**Caenorhabditis elegans adah-1 (adenosine deaminase) [H2KYI5]**

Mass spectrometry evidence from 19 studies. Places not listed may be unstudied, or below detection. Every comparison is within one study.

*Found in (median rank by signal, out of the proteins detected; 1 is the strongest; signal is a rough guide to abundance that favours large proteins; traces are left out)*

* whole organism [rank 750 of 3500 (5 studies, 320 to 1400)]
* whole body [rank 450 of 1200 (3 studies, 340 to 620)]
* gonad [rank 690 of 2500 (1 study)]
* whole animal [rank 1100 of 4700 (4 studies, 420 to 2600)]
* L4 larva [rank 790 of 1700 (1 study)]
* intestine [rank 900 of 2100 (1 study)]
* adult worm [rank 920 of 2100 (1 study)]
* embryo [rank 1300 of 1900 (1 study)]

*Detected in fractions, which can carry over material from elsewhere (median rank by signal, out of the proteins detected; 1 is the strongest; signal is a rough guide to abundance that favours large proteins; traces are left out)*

* whole-animal lysate, soluble fraction [rank 520 of 4000 (1 study)]
* whole animal, insoluble fraction [rank 800 of 3900 (1 study)]
* whole animal, polysomes [rank 800 of 2900 (1 study)]

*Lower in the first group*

* soluble fraction of lysate from non-synchronized hsp-17 deletion Caenorhabditis elegans heated at 37 °C; added Hsp17 vs no added chaperone: 2.2-fold (n=4)
* whole 4-day-old adult Caenorhabditis elegans EG1285 unc-47p::GFP GABAergic reporter worms; 200 µg/mL silica nanoparticles vs water mock control: 1.6-fold (n=6)

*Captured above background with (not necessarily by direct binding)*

* streptavidin pull-downs of biotinylated proteins from whole L4/young adult Caenorhabditis elegans MP3 strain; SUTU-7::TurboID pull-down in maco-1 mutant vs SEC-61.B TurboID control: 9.2-fold (n=3)

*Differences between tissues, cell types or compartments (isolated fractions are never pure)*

* Caenorhabditis elegans; gonad vs intestine, tissue pooled from five worms: 1.7-fold lower (n=4)